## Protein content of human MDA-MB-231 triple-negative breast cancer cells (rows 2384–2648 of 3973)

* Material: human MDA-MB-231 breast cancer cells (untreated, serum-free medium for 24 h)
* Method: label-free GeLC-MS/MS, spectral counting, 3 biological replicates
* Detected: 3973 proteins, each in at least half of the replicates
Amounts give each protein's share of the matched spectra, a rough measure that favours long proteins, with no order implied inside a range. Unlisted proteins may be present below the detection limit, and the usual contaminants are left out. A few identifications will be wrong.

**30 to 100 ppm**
gene name,protein id,protein name
AARSD1,Q9BTE6,Alanyl-tRNA editing protein Aarsd1
ABHD12,Q8N2K0,Lysophosphatidylserine lipase ABHD12
ACOX1,Q15067,Peroxisomal acyl-coenzyme A oxidase 1
ACOX3,O15254,Peroxisomal acyl-coenzyme A oxidase 3
ACSS3,Q9H6R3,"Acyl-CoA synthetase short-chain family member 3, mitochondrial"
ACTN2,P35609,Alpha-actinin-2
ACY1,Q03154,Aminoacylase-1
AFG2A,Q8NB90,ATPase family gene 2 protein homolog A
AJUBA,Q96IF1,LIM domain-containing protein ajuba
AKAP8L,Q9ULX6,A-kinase anchor protein 8-like
AKT1,P31749,RAC-alpha serine/threonine-protein kinase
ALDH6A1,Q02252,"Methylmalonate-semialdehyde/malonate-semialdehyde dehydrogenase [acylating], mitochondrial"
AMPD2,Q01433,AMP deaminase 2
ANAPC1,Q9H1A4,Anaphase-promoting complex subunit 1
ANKZF1,Q9H8Y5,tRNA endonuclease ANKZF1
AQR,O60306,RNA helicase aquarius
ARHGEF12,Q9NZN5,Rho guanine nucleotide exchange factor 12
ATE1,O95260,Arginyl-tRNA--protein transferase 1
ATG3,Q9NT62,Ubiquitin-like-conjugating enzyme ATG3
ATP5F1D,P30049,"ATP synthase F(1) complex subunit delta, mitochondrial"
BAZ1A,Q9NRL2,Bromodomain adjacent to zinc finger domain protein 1A
BCL10,O95999,B-cell lymphoma/leukemia 10
BIRC6,Q9NR09,Dual E2 ubiquitin-conjugating enzyme/E3 ubiquitin-protein ligase BIRC6
BPTF,Q12830,Nucleosome-remodeling factor subunit BPTF
BST2,Q10589,Bone marrow stromal antigen 2
C11orf54,Q9H0W9,Ester hydrolase C11orf54
CA13,Q8N1Q1,Carbonic anhydrase 13
CAP2,P40123,Adenylyl cyclase-associated protein 2
CASK,O14936,Peripheral plasma membrane protein CASK
CBL/CBLB,P22681,E3 ubiquitin-protein ligase CBL
CC2D1B,Q5T0F9,Coiled-coil and C2 domain-containing protein 1B
CD81,P60033,CD81 antigen
CD82,P27701,CD82 antigen
CDK5,Q00535,Cyclin-dependent kinase 5
CDK6,Q00534,Cyclin-dependent kinase 6
CEMIP2,Q9UHN6,Cell surface hyaluronidase CEMIP2
CERS2,Q96G23,Ceramide synthase 2
CERT1,Q9Y5P4,Ceramide transfer protein
CHCHD2/CHCHD2P9,Q9Y6H1,Coiled-coil-helix-coiled-coil-helix domain-containing protein 2
CHD1,O14646,Chromodomain-helicase-DNA-binding protein 1
CHLSN,Q9BRJ6,Protein cholesin
CHMP3,Q9Y3E7,Charged multivesicular body protein 3
CHMP6,Q96FZ7,Charged multivesicular body protein 6
CHTOP,Q9Y3Y2,Chromatin target of PRMT1 protein
CIAO2B,Q9Y3D0,Cytosolic iron-sulfur assembly component 2B
CLPB,Q9H078,Mitochondrial disaggregase
CLTB,P09497,Clathrin light chain B
COA7,Q96BR5,Cytochrome c oxidase assembly factor 7
COG3,Q96JB2,Conserved oligomeric Golgi complex subunit 3
COMMD1,Q8N668,COMM domain-containing protein 1
COPS7B,Q9H9Q2,COP9 signalosome complex subunit 7b
CROCC/CROCCP3,Q5TZA2,Rootletin
CSNK1A1/CSNK1A1L,P48729,Casein kinase I isoform alpha
CST1,P01037,Cystatin-SN
CTBP2,P56545,C-terminal-binding protein 2
CTDP1,Q9Y5B0,RNA polymerase II subunit A C-terminal domain phosphatase
DAB2,P98082,Disabled homolog 2
DCUN1D5,Q9BTE7,DCN1-like protein 5
DEGS1,O15121,Sphingolipid delta(4)-desaturase DES1
DHRS7B,Q6IAN0,Dehydrogenase/reductase SDR family member 7B
DHX36,Q9H2U1,ATP-dependent DNA/RNA helicase DHX36
DHX38,Q92620,Pre-mRNA-splicing factor ATP-dependent RNA helicase PRP16
DIABLO,Q9NR28,Diablo IAP-binding mitochondrial protein
DIP2B,Q9P265,Disco-interacting protein 2 homolog B
DR1,Q01658,Protein Dr1
DYNLRB1/DYNLRB2,Q9NP97,Dynein light chain roadblock-type 1
EIF1AX/EIF1AY,P47813,"Eukaryotic translation initiation factor 1A, X-chromosomal"
ENY2,Q9NPA8,Transcription and mRNA export factor ENY2
EPB41L1,Q9H4G0,Band 4.1-like protein 1
ERGIC1,Q969X5,Endoplasmic reticulum-Golgi intermediate compartment protein 1
EXOC8,Q8IYI6,Exocyst complex component 8
EXOSC3,Q9NQT5,Exosome complex component RRP40
EXOSC5,Q9NQT4,Exosome complex component RRP46
EXOSC9,Q06265,Exosome complex component RRP45
FAF1,Q9UNN5,FAS-associated factor 1
FAM98A,Q8NCA5,Protein FAM98A
FOXK1,P85037,Forkhead box protein K1
GAA,P10253,Lysosomal alpha-glucosidase
GCLC,P48506,Glutamate--cysteine ligase catalytic subunit
GHDC,Q8N2G8,GH3 domain-containing protein
GLTP,Q9NZD2,Glycolipid transfer protein
GMDS,O60547,"GDP-mannose 4,6 dehydratase"
GNL2,Q13823,Nucleolar GTP-binding protein 2
GOLIM4,O00461,Golgi integral membrane protein 4
GPX1,P07203,Glutathione peroxidase 1
GRSF1,Q12849,G-rich sequence factor 1
GTPBP1,O00178,GTP-binding protein 1
GUK1,Q16774,Guanylate kinase
GYS1,P13807,"Glycogen [starch] synthase, muscle"
H1-10,Q92522,Histone H1.10
HEXA,P06865,Beta-hexosaminidase subunit alpha
HIBADH,P31937,"3-hydroxyisobutyrate dehydrogenase, mitochondrial"
HMBS,P08397,Porphobilinogen deaminase
HNMT,P50135,Histamine N-methyltransferase
HOOK3,Q86VS8,Protein Hook homolog 3
HS2ST1,Q7LGA3,Heparan sulfate 2-O-sulfotransferase 1
HTATIP2,Q9BUP3,Protein HTATIP2
IFITM3/IFITM1/IFITM2,Q01628,Interferon-induced transmembrane protein 3
IFT25,Q9Y547,Intraflagellar transport protein 25 homolog
ILVBL,A1L0T0,2-hydroxyacyl-CoA lyase 2
ITGA1,P56199,Integrin alpha-1
KIF15,Q9NS87,Kinesin-like protein KIF15
KPNA1,P52294,Importin subunit alpha-5
LAMP2,P13473,Lysosome-associated membrane glycoprotein 2
LRWD1,Q9UFC0,Leucine-rich repeat and WD repeat-containing protein 1
LYPLA1,O75608,Acyl-protein thioesterase 1
LYPLAL1,Q5VWZ2,Lysophospholipase-like protein 1
MAD2L1,Q13257,Mitotic spindle assembly checkpoint protein MAD2A
MAGI1,Q96QZ7,"Membrane-associated guanylate kinase, WW and PDZ domain-containing protein 1"
MAP1LC3B/MAP1LC3B2/MAP1LC3A,Q9GZQ8,Microtubule-associated protein 1 light chain 3 beta
MCU,Q8NE86,"Calcium uniporter protein, mitochondrial"
MEAK7,Q6P9B6,MTOR-associated protein MEAK7
MET,P08581,Hepatocyte growth factor receptor
MIPEP,Q99797,Mitochondrial intermediate peptidase
MMUT,P22033,"Methylmalonyl-CoA mutase, mitochondrial"
MNAT1,P51948,CDK-activating kinase assembly factor MAT1
MOB4,Q9Y3A3,MOB-like protein phocein
MON2,Q7Z3U7,Protein MON2 homolog
MRPL15,Q9P015,Large ribosomal subunit protein uL15m
MRPL17,Q9NRX2,Large ribosomal subunit protein bL17m
MRPL23,Q16540,Large ribosomal subunit protein uL23m
MRPL37,Q9BZE1,Large ribosomal subunit protein mL37
MRPL45,Q9BRJ2,Large ribosomal subunit protein mL45
MRPL50,Q8N5N7,Large ribosomal subunit protein mL50
MRPS16,Q9Y3D3,Small ribosomal subunit protein bS16m
MRPS22,P82650,Small ribosomal subunit protein mS22
MTCL1/MTCL3,Q9Y4B5,Microtubule cross-linking factor 1
MTX1,Q13505,Metaxin-1
MVB12A,Q96EY5,Multivesicular body subunit 12A
MYADM,Q96S97,Myeloid-associated differentiation marker
MYH14,Q7Z406,Myosin-14
NAPG,Q99747,Gamma-soluble NSF attachment protein
NBAS,A2RRP1,NBAS subunit of NRZ tethering complex
NCBP2,P52298,Nuclear cap-binding protein subunit 2
NCKIPSD,Q9NZQ3,NCK-interacting protein with SH3 domain
NDC80,O14777,Kinetochore protein NDC80 homolog
NDUFA12,Q9UI09,NADH dehydrogenase [ubiquinone] 1 alpha subcomplex subunit 12
NDUFAF4,Q9P032,NADH dehydrogenase [ubiquinone] 1 alpha subcomplex assembly factor 4
NDUFB4,O95168,NADH dehydrogenase [ubiquinone] 1 beta subcomplex subunit 4
NEDD4L,Q96PU5,E3 ubiquitin-protein ligase NEDD4-like
NEMF,O60524,Ribosome quality control complex subunit NEMF
NEU1,Q99519,Sialidase-1
NIF3L1,Q9GZT8,NIF3-like protein 1
NIPSNAP3A/NIPSNAP3B,Q9UFN0,Protein NipSnap homolog 3A
NKRF,O15226,NF-kappa-B-repressing factor
NLE1,Q9NVX2,Notchless protein homolog 1
NOL11,Q9H8H0,Nucleolar protein 11
NOM1,Q5C9Z4,Nucleolar MIF4G domain-containing protein 1
NUCB2,P80303,Nucleobindin-2
NUDT19,A8MXV4,Acyl-coenzyme A diphosphatase NUDT19
NUP62,P37198,Nuclear pore glycoprotein p62
OAS3,Q9Y6K5,2'-5'-oligoadenylate synthase 3
OTUB2,Q96DC9,Ubiquitin thioesterase OTUB2
OXSM,Q9NWU1,"3-oxoacyl-[acyl-carrier-protein] synthase, mitochondrial"
PATL1,Q86TB9,Protein PAT1 homolog 1
PDLIM4,P50479,PDZ and LIM domain protein 4
PFDN4,Q9NQP4,Prefoldin subunit 4
PFDN6,O15212,Prefoldin subunit 6
PGM2L1,Q6PCE3,"Glucose 1,6-bisphosphate synthase"
PHLDA2,Q53GA4,Pleckstrin homology-like domain family A member 2
PITHD1,Q9GZP4,PITH domain-containing protein 1
PMM2,O15305,Phosphomannomutase 2
PMPCB,O75439,Mitochondrial-processing peptidase subunit beta
PNO1,Q9NRX1,RNA-binding protein PNO1
POLR1C,O15160,DNA-directed RNA polymerases I and III subunit RPAC1
POLR1G,O15446,DNA-directed RNA polymerase I subunit RPA34
POLRMT,O00411,"DNA-directed RNA polymerase, mitochondrial"
PPAT,Q06203,Amidophosphoribosyltransferase
PPFIA1/PPFIA2,Q13136,Liprin-alpha-1
PPID,Q08752,Peptidyl-prolyl cis-trans isomerase D
PPIP5K2/PPIP5K1,O43314,Inositol hexakisphosphate and diphosphoinositol-pentakisphosphate kinase 2
PPP1R12C,Q9BZL4,Protein phosphatase 1 regulatory subunit 12C
PPP1R8,Q12972,Nuclear inhibitor of protein phosphatase 1
PPP4C,P60510,Serine/threonine-protein phosphatase 4 catalytic subunit
PRKCD/PRKCQ,Q05655,Protein kinase C delta type
PRKCI,P41743,Protein kinase C iota type
PRRC1,Q96M27,Protein PRRC1
PSMF1,Q92530,Proteasome inhibitor PI31 subunit
PTPN14,Q15678,Tyrosine-protein phosphatase non-receptor type 14
PTPRG,P23470,Receptor-type tyrosine-protein phosphatase gamma
PUS7,Q96PZ0,Pseudouridylate synthase 7 homolog
PYGM,P11217,"Glycogen phosphorylase, muscle form"
RAP2B,P61225,Ras-related protein Rap-2b
RBM10,P98175,RNA-binding protein 10
RBM33,Q96EV2,RNA-binding protein 33
RCSD1,Q6JBY9,CapZ-interacting protein
REPS1/REPS2,Q96D71,RalBP1-associated Eps domain-containing protein 1
RETSAT,Q6NUM9,"All-trans-retinol 13,14-reductase"
RIPOR1,Q6ZS17,Rho family-interacting cell polarization regulator 1
RPL34,P49207,Large ribosomal subunit protein eL34
RRM2/RRM2B,P31350,Ribonucleoside-diphosphate reductase subunit M2
RRP8,O43159,Ribosomal RNA-processing protein 8
RTF2,Q9BY42,Replication termination factor 2
SCAF8,Q9UPN6,SR-related and CTD-associated factor 8
SCAMP2,O15127,Secretory carrier-associated membrane protein 2
SCCPDH,Q8NBX0,Saccharopine dehydrogenase-like oxidoreductase
SDAD1,Q9NVU7,Protein SDA1 homolog
SDC1,P18827,Syndecan-1
SDC4,P31431,Syndecan-4
SETD1A,O15047,Histone-lysine N-methyltransferase SETD1A
SF3A2,Q15428,Splicing factor 3A subunit 2
SH3BGRL,O75368,Adapter SH3BGRL
SH3KBP1,Q96B97,SH3 domain-containing kinase-binding protein 1
SKIC8,Q9GZS3,Superkiller complex protein 8
SLC2A14/SLC2A3,Q8TDB8,"Solute carrier family 2, facilitated glucose transporter member 14"
SLC7A5/SLC7A7,Q01650,Large neutral amino acids transporter small subunit 1
SMNDC1,O75940,Survival of motor neuron-related-splicing factor 30
SMYD3,Q9H7B4,Histone-lysine N-methyltransferase SMYD3
SNRPB2,P08579,U2 small nuclear ribonucleoprotein B''
SNRPD1,P62314,Small nuclear ribonucleoprotein Sm D1
SNX12,Q9UMY4,Sorting nexin-12
SNX17,Q15036,Sorting nexin-17
SNX5,Q9Y5X3,Sorting nexin-5
STAMBP,O95630,STAM-binding protein
STBD1,O95210,Starch-binding domain-containing protein 1
STOM,P27105,Stomatin
STX12,Q86Y82,Syntaxin-12
STXBP1,P61764,Syntaxin-binding protein 1
SUPV3L1,Q8IYB8,"ATP-dependent RNA helicase SUPV3L1, mitochondrial"
SYAP1,Q96A49,Synapse-associated protein 1
SYNE1,Q8NF91,Nesprin-1
THEM6,Q8WUY1,Protein THEM6
THYN1,Q9P016,Thymocyte nuclear protein 1
TIMM29,Q9BSF4,Mitochondrial import inner membrane translocase subunit Tim29
TMED4,Q7Z7H5,Transmembrane emp24 domain-containing protein 4
TMUB1,Q9BVT8,Transmembrane and ubiquitin-like domain-containing protein 1
TPBG,Q13641,Trophoblast glycoprotein
TRA2A,Q13595,Transformer-2 protein homolog alpha
TRAM1,Q15629,Translocating chain-associated membrane protein 1
TRIM32,Q13049,E3 ubiquitin-protein ligase TRIM32
TRIM4,Q9C037,E3 ubiquitin-protein ligase TRIM4
TRIM56,Q9BRZ2,E3 ubiquitin-protein ligase TRIM56
TRIOBP,Q9H2D6,TRIO and F-actin-binding protein
TRMT5,Q32P41,tRNA (guanine(37)-N(1))-methyltransferase
TRNT1,Q96Q11,"CCA tRNA nucleotidyltransferase 1, mitochondrial"
TRRAP,Q9Y4A5,Transformation/transcription domain-associated protein
TTC27,Q6P3X3,Tetratricopeptide repeat protein 27
TTC4,O95801,Tetratricopeptide repeat protein 4
TUBGCP2,Q9BSJ2,Gamma-tubulin complex component 2
UBE2D3/UBE2D2,P61077,Ubiquitin-conjugating enzyme E2 D3
UBE2E3/UBE2E2,Q969T4,Ubiquitin-conjugating enzyme E2 E3
UBE2H,P62256,Ubiquitin-conjugating enzyme E2 H
UBE2S,Q16763,Ubiquitin-conjugating enzyme E2 S
UBR2,Q8IWV8,E3 ubiquitin-protein ligase UBR2
UBXN4,Q92575,UBX domain-containing protein 4
UFSP2,Q9NUQ7,Ufm1-specific protease 2
UGCG,Q16739,Ceramide glucosyltransferase
UMPS,P11172,Uridine 5'-monophosphate synthase
UQCRB,P14927,Cytochrome b-c1 complex subunit 7
UTP18,Q9Y5J1,U3 small nucleolar RNA-associated protein 18 homolog
UTP6,Q9NYH9,U3 small nucleolar RNA-associated protein 6 homolog
VAMP8,Q9BV40,Vesicle-associated membrane protein 8
VAV2,P52735,Guanine nucleotide exchange factor VAV2
VBP1,P61758,Prefoldin subunit 3
VCPIP1,Q96JH7,Deubiquitinating protein VCPIP1
VPS13C,Q709C8,Intermembrane lipid transfer protein VPS13C
VPS16,Q9H269,Vacuolar protein sorting-associated protein 16 homolog
VPS18,Q9P253,Vacuolar protein sorting-associated protein 18 homolog
VPS53,Q5VIR6,Vacuolar protein sorting-associated protein 53 homolog
WDR26,Q9H7D7,WD repeat-containing protein 26
WDR44,Q5JSH3,WD repeat-containing protein 44
YARS2,Q9Y2Z4,"Tyrosine--tRNA ligase, mitochondrial"
YES1/FYN/FGR,P07947,Tyrosine-protein kinase Yes
ZC3H18,Q86VM9,Zinc finger CCCH domain-containing protein 18
ZNRD2,O60232,Protein ZNRD2